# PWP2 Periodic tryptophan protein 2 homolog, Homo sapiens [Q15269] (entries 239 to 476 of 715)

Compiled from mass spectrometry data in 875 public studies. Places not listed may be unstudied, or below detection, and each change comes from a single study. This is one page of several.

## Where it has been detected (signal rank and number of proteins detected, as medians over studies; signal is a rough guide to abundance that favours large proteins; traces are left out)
- myotubes | no. 1800 of 4800 (1 study)
- neural progenitor cells | no. 2200 of 7300 (3 studies, 2000 to 2800)
- Huh7 cells (Homo sapiens with SARS coronavirus) | no. 2100 of 6500 (1 study)
- NCI-H292 cells | no. 2000 of 6000 (1 study)
- glioblastoma cells | no. 1900 of 5400 (4 studies, 1400 to 6900)
- MO3.13 cells | no. 1300 of 2400 (2 studies, 1000 to 1600)
- LS1034 cells | no. 2400 of 7900 (1 study)
- MOLM-13 cells | no. 1600 of 3800 (3 studies, 1500 to 1700)
- KARPAS-45 cells | no. 1500 of 3400 (1 study)
- PC-3 cells | no. 2100 of 6400 (9 studies, middle half 1400 to 2400)
- A431 cells | no. 2400 of 7900 (1 study)
- BJ-5ta cells | no. 2100 of 6400 (1 study)
- DLD-1 cells | no. 1600 of 3800 (8 studies, middle half 1500 to 1700)
- SCaBER cells | no. 2000 of 5400 (1 study)
- MRC-5 cells | no. 1600 of 3500 (1 study)
- LPS141 cells | no. 2200 of 6600 (1 study)
- PEER cells | no. 1600 of 3400 (1 study)
- endometrium | no. 1700 of 4000 (1 study)
- OCI-AML3 cells | no. 1800 of 4300 (3 studies, 1200 to 2000)
- HEL cells | no. 2000 of 5500 (1 study)
- A549 cells (Homo sapiens with Influenza B virus) | no. 2000 of 5300 (1 study)
- Hep3B2.1-7 cells | no. 2200 of 6600 (1 study)
- AC16 cells | no. 2200 of 6500 (2 studies, 1500 to 2900)
- SK-N-SH cells (Homo sapiens with West Nile virus) | no. 1500 of 3200 (1 study)
- kidney tubular epithelial cells | no. 2600 of 9200 (1 study)
- MCF-7 cells | no. 2000 of 5400 (21 studies, middle half 1500 to 2700)
- HT-29 cells | no. 2000 of 5200 (4 studies, 1900 to 2300)
- SiHa cells (Homo sapiens with Human papillomavirus type 16) | no. 1700 of 3900 (1 study)
- imBMEP-A cells | no. 1600 of 3500 (1 study)
- A549-ACE2 cells (Homo sapiens with Severe acute respiratory syndrome coronavirus 2) | no. 2000 of 5400 (2 studies, 1500 to 2500)
- triple-negative breast cancer cells | no. 1300 of 2300 (1 study)
- organotypic epidermis | no. 2200 of 6700 (1 study)
- NB4 cells | no. 1900 of 4900 (2 studies, 1600 to 2200)
- A549-ACE2 cells | no. 2000 of 5400 (2 studies, 1500 to 2500)
- A1847 cells | no. 1800 of 4400 (1 study)
- colon organoids | no. 2400 of 7500 (1 study)
- WPMY-1 cells | no. 1500 of 3100 (1 study)
- NCI-H1975 cells | no. 2000 of 5500 (2 studies, 1500 to 2600)
- foreskin fibroblasts | no. 2400 of 7200 (1 study)
- pluripotent stem cells | no. 2100 of 5600 (1 study)
- PNT1A cells | no. 2000 of 5300 (1 study)
- HK-2 cells | no. 1900 of 4600 (2 studies, 1700 to 2100)
- pancreatic tumor epithelium | no. 1600 of 3200 (1 study)
- Patu-T cells | no. 1500 of 2800 (1 study)
- pericytes (Homo sapiens with Human immunodeficiency virus 1 with Severe acute respiratory syndrome coronavirus 2) | no. 2300 of 6500 (1 study)
- lentoid bodies | no. 2600 of 8700 (1 study)
- H1792 cells | no. 1500 of 2900 (1 study)
- SNU-423 cells | no. 2300 of 6600 (1 study)
- SK-N-BE(2) cells | no. 2300 of 6600 (2 studies, 930 to 3700)
- RMG-1 cells | no. 1400 of 2500 (1 study)
- limbal epithelial stem cells | no. 1800 of 4100 (1 study)
- brain endothelial cells | no. 2600 of 8500 (1 study)
- pericytes (Homo sapiens with Severe acute respiratory syndrome coronavirus 2) | no. 2300 of 6500 (1 study)
- H1944 cells | no. 1500 of 2700 (1 study)
- SK-MEL-239 cells | no. 2000 of 4700 (1 study)
- HFF-1 cells (Homo sapiens with Human betaherpesvirus 5) | no. 2000 of 5100 (1 study)
- Caco-2 cells (Homo sapiens with Severe acute respiratory syndrome coronavirus 2) | no. 2000 of 5100 (4 studies, 1300 to 2700)
- MM.1S cells | no. 2100 of 5400 (7 studies, 1700 to 2400)
- A-498 cells | no. 2100 of 5300 (2 studies)
- VCaP cells | no. 2300 of 6300 (2 studies, 1400 to 3200)
- OKF6/TERT1 cells | no. 1900 of 4100 (1 study)
- AGS cells | no. 2100 of 5300 (3 studies, 2000 to 2300)
- Panc-1 cells | no. 2300 of 6600 (5 studies, 1400 to 4300)
- RPMI-8226 cells | no. 2300 of 6200 (2 studies, 1900 to 2700)
- T24 cells | no. 2200 of 5700 (1 study)
- CD8+ T cells | no. 1500 of 2800 (2 studies, 1400 to 1600)
- OPM-2 cells | no. 2600 of 8100 (1 study)
- NUGC cells | no. 1400 of 2200 (1 study)
- C-28/I2 cells | no. 1800 of 3800 (1 study)
- AMO-1 cells | no. 2100 of 5300 (1 study)
- AML cells | no. 2300 of 6000 (3 studies, 1700 to 2400)
- CHLA-266 cells | no. 1500 of 2700 (1 study)
- intestinal epithelial cell monolayers | no. 2200 of 5500 (1 study)
- Ramos cells | no. 1900 of 4300 (4 studies, 1400 to 2200)
- BT40 cells | no. 2000 of 4600 (1 study)
- urothelial cells | no. 2500 of 7500 (1 study)
- dermal microvascular endothelial cells | no. 2400 of 6700 (2 studies, 2300 to 2500)
- ALL-SIL cells | no. 1700 of 3300 (1 study)
- glioma stem cells | no. 2500 of 7000 (3 studies, 2100 to 2900)
- bone marrow plasma cells | no. 1900 of 3900 (1 study)
- JHOC-5 cells | no. 2500 of 6900 (2 studies, 2300 to 2600)
- brain | no. 2400 of 6300 (1 study)
- hCMEC/D3 cells | no. 2200 of 5500 (2 studies, 1300 to 3100)
- QBI-293 cells | no. 2500 of 7000 (1 study)
- HUVEC | no. 2400 of 6300 (4 studies, 1700 to 2600)
- mesenchymal stem cells | no. 2500 of 6900 (2 studies, 1600 to 3400)
- NCI-H2030 cells | no. 2200 of 5600 (2 studies, 2000 to 2500)
- urothelial cells (Homo sapiens with BK polyomavirus) | no. 2600 of 7500 (1 study)
- iPSC-derived cardiomyocytes | no. 2400 of 6500 (3 studies, 1800 to 3600)
- H1975 cells | no. 1700 of 3000 (1 study)
- NLF cells | no. 1800 of 3600 (1 study)
- trophectoderm stem cells | no. 1700 of 3000 (1 study)
- HFFF2 cells (Homo sapiens with Human betaherpesvirus 5) | no. 2500 of 6800 (1 study)
- NB1 cells | no. 2500 of 6700 (1 study)
- lymphoma cell lines | no. 2900 of 9100 (1 study)
- BLM cells | no. 2700 of 7700 (1 study)
- HBEC3-KT cells | no. 2100 of 4600 (1 study)
- kidney organoids | no. 1800 of 3500 (1 study)
- RC-K8 cells | no. 2800 of 7800 (1 study)
- 2102Ep cells | no. 1800 of 3200 (1 study)
- MCF7-TR cells | no. 1800 of 3100 (1 study)
- glioblastoma stem cells | no. 1700 of 2900 (2 studies, 1300 to 2100)
- brain microvascular endothelial cells | no. 2200 of 4900 (5 studies, 1800 to 3100)
- MOLT-4 cells | no. 2500 of 6100 (1 study)
- MKN cells | no. 1500 of 2200 (1 study)
- Huh7 xenograft tumor (Homo sapiens with Mus musculus) | no. 2100 of 4400 (1 study)
- aortic endothelial cells | no. 3000 of 8600 (1 study)
- Ishikawa cells | no. 2300 of 5400 (2 studies)
- fibroblasts (Homo sapiens with human cytomegalovirus) | no. 2600 of 6600 (1 study)
- SaOS-2 cells | no. 2300 of 5400 (2 studies, 1200 to 3500)
- kidney endothelial cells | no. 3000 of 8500 (1 study)
- SW1990 cells | no. 2700 of 7000 (1 study)
- SK-OV-3 cells | no. 2300 of 4800 (3 studies, 1600 to 2400)
- WaGa cells (Homo sapiens with Merkel cell polyomavirus) | no. 2100 of 4200 (1 study)
- renal proximal tubular epithelial cells (Homo sapiens with BK polyomavirus) | no. 2800 of 7500 (1 study)
- lung endothelial cells | no. 3000 of 8500 (1 study)
- A549-ACE2 cells (Homo sapiens with Severe acute respiratory syndrome-related coronavirus) | no. 2500 of 5700 (1 study)
- NBL-S cells | no. 2100 of 3900 (1 study)
- A549 cells (Homo sapiens with Severe acute respiratory syndrome coronavirus 2) | no. 2200 of 4500 (3 studies, 2100 to 2900)
- SCC13 cells | no. 2200 of 4400 (1 study)
- BT12 cells | no. 1600 of 2400 (1 study)
- colorectal tumor | no. 3000 of 8000 (2 studies, 2000 to 3900)
- induced neurons | no. 2700 of 6700 (4 studies, 1900 to 3700)
- SW48 cells | no. 1900 of 3400 (1 study)
- ARPE-19 cells | no. 2700 of 6600 (2 studies, 2300 to 3100)
- RPE1 cells | no. 2400 of 5100 (2 studies, 1700 to 3100)
- H9 embryonic stem cells | no. 2300 of 4600 (1 study)
- HSB-2 cells | no. 1900 of 3300 (1 study)
- IMR-90 cells | no. 2900 of 7500 (1 study)
- MUTZ-3 cells | no. 2200 of 4200 (1 study)
- skin tumor | no. 2700 of 6500 (1 study)
- cardiac organoids | no. 2700 of 6600 (1 study)
- 143B cells | no. 2300 of 4500 (1 study)
- peripheral blood mononuclear cells | no. 2600 of 5900 (3 studies, 1200 to 3300)
- iPSC-derived neuronal cells | no. 3000 of 7600 (1 study)
- LM3 cells | no. 2500 of 5300 (1 study)
- SK-N-SH cells (Homo sapiens with Severe acute respiratory syndrome coronavirus 2) | no. 2300 of 4600 (1 study)
- NCI-H838 cells | no. 1900 of 3100 (1 study)
- adipose-derived stem cells | no. 1900 of 3100 (1 study)
- UPMM3 cells | no. 2000 of 3200 (1 study)
- 92-1 cells | no. 1900 of 2900 (1 study)
- granulosa cells | no. 2500 of 5200 (2 studies, 2400 to 2500)
- cardiac endothelial cells | no. 3200 of 8400 (1 study)
- iPSC-derived myoblasts | no. 2600 of 5700 (1 study)
- breast tumor | no. 2400 of 4600 (3 studies, 2300 to 3800)
- KMS-34 cells | no. 2400 of 4700 (1 study)
- skin fibroblasts | no. 2500 of 5100 (4 studies, 2200 to 6200)
- mobilized peripheral blood CD34+ cells | no. 3200 of 8300 (1 study)
- pancreatic stellate cells | no. 2300 of 4200 (1 study)
- iPSC-derived neural cells | no. 3200 of 8300 (1 study)
- renal proximal tubular epithelial cells | no. 3000 of 7500 (1 study)
- ECRF24 cells | no. 2000 of 3300 (1 study)
- LOUCY cells | no. 2100 of 3600 (1 study)
- vertebra bone marrow | no. 2600 of 5400 (1 study)
- epidermis | no. 1800 of 2600 (1 study)
- HFF-1 cells | no. 2400 of 4700 (2 studies, 2200 to 2600)
- OCI cells | no. 1900 of 2900 (1 study)
- CaOV3 cells | no. 2500 of 5000 (1 study)
- endothelial colony forming cells | no. 3200 of 8300 (1 study)
- BeWo b30 cells | no. 2100 of 3400 (1 study)
- cerebral organoids | no. 2800 of 6100 (6 studies, 1400 to 4900)
- blastocyst | no. 2700 of 5800 (1 study)
- cancer-associated fibroblasts | no. 2900 of 6700 (2 studies, 1800 to 4000)
- conventional CD4+ T cells | no. 1900 of 3000 (1 study)
- iPSC-derived neurons | no. 2900 of 6800 (6 studies, 2500 to 4500)
- leukemic stem/progenitor cells | no. 3100 of 7800 (1 study)
- OVSAHO cells | no. 2500 of 5000 (1 study)
- Capan-2 cells | no. 2500 of 4900 (1 study)
- peripheral blood leukocytes | no. 2300 of 4100 (1 study)
- umbilical vein endothelial cells | no. 2800 of 5900 (3 studies, 2700 to 2900)
- iPSC-derived dopaminergic neurons | no. 3400 of 8800 (1 study)
- hESC-derived organoids | no. 3100 of 7200 (1 study)
- iPSC-derived macrophages | no. 3500 of 9100 (1 study)
- SW480 and SW620 cells | no. 2200 of 3700 (1 study)
- keratinocytes | no. 2400 of 4200 (5 studies, 1700 to 3200)
- liver endothelial cells | no. 3300 of 8400 (1 study)
- HPB-ALL cells | no. 2100 of 3200 (1 study)
- EBC-1 cells | no. 3100 of 7100 (1 study)
- CD3+ T cells | no. 2100 of 3100 (1 study)
- HUVEC-CS cells | no. 2800 of 5900 (1 study)
- MFM223 and MDA-MB-231 cells | no. 3100 of 6900 (1 study)
- monocyte-derived macrophages | no. 3000 of 6300 (2 studies, 2300 to 3600)
- placenta barrier model | no. 3100 of 7000 (1 study)
- hematopoietic stem cells | no. 2200 of 3500 (1 study)
- RPTEC/TERT1 cells | no. 2400 of 4000 (1 study)
- pleura | no. 2800 of 5500 (1 study)
- AC16 cells (Homo sapiens with Severe acute respiratory syndrome coronavirus 2) | no. 2500 of 4400 (1 study)
- lung | no. 3100 of 6700 (2 studies, 3000 to 3200)
- valve interstitial cells | no. 3300 of 7600 (1 study)
- pancreas | no. 3000 of 6200 (1 study)
- NCI-H1650 cells | no. 2200 of 3300 (1 study)
- THP-1 macrophages | no. 2900 of 5500 (5 studies, 2300 to 3100)
- hepatocytes | no. 2500 of 4100 (1 study)
- pancreatic islets | no. 2900 of 5800 (2 studies, 2200 to 3700)
- lung adenocarcinoma cells | no. 3300 of 7100 (2 studies, 870 to 5600)
- A549-hACE2 cells (Homo sapiens with Severe acute respiratory syndrome coronavirus 2) | no. 3200 of 6700 (1 study)
- ACHN cells | no. 2300 of 3400 (1 study)
- blood outgrowth endothelial cells | no. 3600 of 8300 (1 study)
- medulloblastoma | no. 3400 of 7700 (2 studies, 3000 to 3900)
- UPMD2 cells | no. 2200 of 3200 (1 study)
- exocrine pancreas | no. 3000 of 5800 (2 studies, 2900 to 3100)
- mesangial cells | no. 3300 of 6800 (1 study)
- iPSC-derived podocytes | no. 2300 of 3400 (1 study)
- dermal fibroblasts | no. 3200 of 6400 (3 studies, 1600 to 3600)
- endothelial cells | no. 2600 of 4300 (1 study)
- VL-17A cells | no. 3100 of 6100 (1 study)
- Huh1 cells | no. 3100 of 5900 (2 studies, 2500 to 3600)
- naive pluripotent stem cells | no. 2600 of 4300 (1 study)
- A549-hACE2 cells | no. 3300 of 6700 (1 study)
- jejunal enteroids | no. 3300 of 6700 (1 study)
- aortic smooth muscle cells | no. 2900 of 5300 (1 study)
- HFFF2 cells | no. 3300 of 6700 (1 study)
- A431/CCKBR cells | no. 2400 of 3500 (1 study)
- retinal pigment epithelium | no. 3400 of 7100 (1 study)
- luminal progenitor cells | no. 3100 of 5800 (1 study)
- breast | no. 3200 of 5900 (3 studies, 1600 to 4900)
- ovarian carcinoma | no. 2700 of 4400 (1 study)
- prostate cancer organoids | no. 3500 of 7100 (1 study)
- astrocytes (Homo sapiens with Human immunodeficiency virus 1 with Severe acute respiratory syndrome coronavirus 2) | no. 3100 of 5600 (1 study)
- skin organoid epidermis | no. 3500 of 7100 (1 study)
- kidney | no. 3300 of 6400 (1 study)
- cholangiocytes | no. 3600 of 7500 (1 study)
- T cells | no. 2800 of 4400 (5 studies, 1100 to 3600)
- intracellular in epithelial cells (Pseudomonas aeruginosa with Homo sapiens) | no. 2700 of 4200 (1 study)
- ovarian tumor | no. 3600 of 7300 (3 studies, 2900 to 5000)
- KM12SM cells | no. 3400 of 6700 (1 study)
- intermediate monocytes | no. 2700 of 4100 (1 study)
- KM12L4a cells | no. 3200 of 5600 (1 study)
- esophagus | no. 3300 of 5900 (2 studies, 3100 to 3400)
- adrenal gland | no. 3500 of 6900 (2 studies, 3400 to 3600)
- astrocytes | no. 3200 of 5600 (1 study)
- coronary artery endothelial cells | no. 3000 of 4800 (1 study)
- iPSC-derived astrocytes | no. 3500 of 6800 (4 studies, 3500 to 4600)
- pelvis | no. 3200 of 5400 (1 study)
- medulloblastoma tumor | no. 3900 of 8300 (1 study)
- LGG275 astrocytoma cells | no. 3100 of 5300 (1 study)
- bladder cancer cell lines | no. 3000 of 4900 (1 study)
- stem cell-derived islets | no. 3000 of 4700 (1 study)